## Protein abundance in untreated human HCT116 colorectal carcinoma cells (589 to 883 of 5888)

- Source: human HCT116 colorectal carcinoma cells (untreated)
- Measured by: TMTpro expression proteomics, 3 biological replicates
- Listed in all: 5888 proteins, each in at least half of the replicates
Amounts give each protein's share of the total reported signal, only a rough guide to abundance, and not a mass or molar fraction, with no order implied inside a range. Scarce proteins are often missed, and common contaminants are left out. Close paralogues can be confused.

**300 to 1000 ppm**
- ABCF2
- ACADM
- ACAT2
- ACO1
- AHCYL1
- AKR1B1
- ALDH1B1
- ALDH7A1
- AMPD2
- ANXA4
- AP2B1
- APIP
- ARPC1A
- ARPC3
- ARPC5
- ATP1A1
- BAG2
- BAIAP2
- BLVRA
- BPNT1
- BZW2
- CA2
- CAB39
- CARM1
- CARS1
- CASP3
- CASP7
- CAT
- CD44
- CHMP1A
- CHMP4B
- CIAO1
- CKMT1A
- CLIC4
- CLUH
- CMPK1
- CNPY2
- COPS3
- COPS5
- CORO1C
- CSDE1
- CSRP1
- CTNNB1
- CTSD
- CUL2
- CYCS
- CYFIP1
- DCTN2
- DCXR
- DDX1
- DDX46
- DFFA
- DNAJB11
- DNAJC8
- DNM1L
- DNPEP
- DPP3
- DPYSL3
- DRG1
- DSG2
- DTYMK
- ECHS1
- ECI1
- EIF1AX
- EIF3H
- EIF3I
- EIF4E
- EIF6
- ELOB
- ENAH
- EPCAM
- ETHE1
- EWSR1
- EXOSC7
- FARSB
- FEN1
- FHL2
- FKBP3
- FTH1
- FTL
- FTO
- GEMIN5
- GFUS
- GGCT
- GMFB
- GOLGA3
- GRPEL1
- GSN
- GTF2F2
- GTSF1
- H1-2
- H3C1
- HCFC1
- HDGFL2
- HECTD1
- HGS
- HINT1
- HMBS
- HMGB2
- HNRNPAB
- HNRNPDL
- HNRNPF
- HNRNPH1
- HSD17B10
- HSPA4L
- HSPB1
- IARS1
- IDH3A
- IDI1
- JPT1
- LACTB2
- LGALS3
- LGALS3BP
- LRBA
- LRPAP1
- LRPPRC
- LRRC47
- LSM6
- LUC7L2
- MARCKSL1
- MDC1
- MEMO1
- MFAP1
- MTHFD1L
- MTHFD2
- MTPN
- MTREX
- MYG1
- MYH10
- NAA50
- NANS
- NIT2
- NLN
- NMT1
- NSF
- NSFL1C
- NT5C2
- NUFIP2
- NUMA1
- NUP93
- NUTF2
- PBDC1
- PCBD1
- PCMT1
- PCNP
- PDLIM1
- PDLIM5
- PEPD
- PFDN4
- PGP
- PITHD1
- PLCB3
- PLS1
- PMPCB
- POLR2B
- POTEF
- PPA2
- PPID
- PPM1G
- PPP3R1
- PPP6C
- PRDX5
- PREP
- PRKAR1A
- PRPS1
- PRRC2A
- PSIP1
- PSMB1
- PSMB2
- PSMB4
- PSMB6
- PSMD14
- PSMD5
- PSME3IP1
- PSMG1
- PTBP1
- PTPA
- RAB11B
- RAB7A
- RAD23A
- RANBP2
- RANBP3
- RANGAP1
- RAP1GDS1
- RBBP5
- RBBP7
- RBM8A
- RCN1
- RECQL
- REXO2
- RLIG1
- RMDN1
- RNMT
- RO60
- RPL10A
- RPL12
- RPL15
- RPL18
- RPL21
- RPL23
- RPL23A
- RPL24
- RPL27
- RPL28
- RPL31
- RPL35
- RPL35A
- RPL36
- RPLP1
- RPS13
- RPS15A
- RPS17
- RPS20
- RSL1D1
- RTRAF
- S100A6
- SAFB
- SBDS
- SERPINB1
- SERPINB6
- SF3B1
- SFPQ
- SH3KBP1
- SNRPB
- SNRPD3
- SNW1
- SOD2
- SRSF1
- SRSF6
- SSBP1
- SSRP1
- STK24
- STMN1
- SUPT16H
- TAGLN2
- THUMPD3
- TNPO1
- TOP1
- TPM3
- TPX2
- TSNAX
- TUBA1A
- TUBA4A
- TUBB3
- TUBB4B
- TWF2
- TXLNA
- UBA6
- UBAP2
- UBE2O
- UBE2V1
- UBR4
- UCK2
- UFD1
- UGGT1
- UGP2
- UMPS
- USP10
- VPS26A
- VPS29
- WDR12
- WDR44
- YWHAB
- ZNF185
- ZPR1
- ZRANB2

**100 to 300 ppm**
- AIFM1
- ALDH16A1
- ALDOC
- APEX1
- ARIH1
- ARL3
- ATG16L1
- ATP6V1B2
- CFL2
- EXOSC2
- GLRX3
- HDAC2
- HEBP1
- HMGB3
- HNRNPC
- KTN1
- MAPT
- NOP2
- PMM2
- RPS25
- SLTM
- SMAP
- SNU13
- SRP9
- SUCLG2
- TJP1
- TSN
- UBE2M
- WDR77